## Bordetella pertussis BP0664 (Exported protein) [Q7VRZ5]

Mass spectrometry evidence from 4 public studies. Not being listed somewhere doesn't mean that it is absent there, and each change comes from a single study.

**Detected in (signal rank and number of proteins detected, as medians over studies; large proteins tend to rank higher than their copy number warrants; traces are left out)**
- cultured cells	no. 360 of 1500 (4 studies, 66 to 530)

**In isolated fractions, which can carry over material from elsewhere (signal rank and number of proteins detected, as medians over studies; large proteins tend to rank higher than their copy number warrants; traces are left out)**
- cultured cells, culture medium	no. 28 of 710 (1 study)

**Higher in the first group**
- hfq deletion vs wild type, both in iron-replete medium [Bordetella pertussis Tohama I cultured in Steiner-Scholte medium]: 13× (n=4)
- hfq deletion vs wild type, both in iron-depleted medium [Bordetella pertussis Tohama I cultured in Steiner-Scholte medium]: 6.2× (n=4)
- JN1 rplN 5'-UTR mutant vs wild type [Bordetella pertussis Tohama I bacterial cells grown in Stainer-Scholte medium]: 2.6× (n=3)
- JN1 rplN 5'-UTR mutant vs wild type [TCA-precipitated culture supernatant of Bordetella pertussis Tohama I grown in Stainer-Scholte medium]: 1.9× (n=3)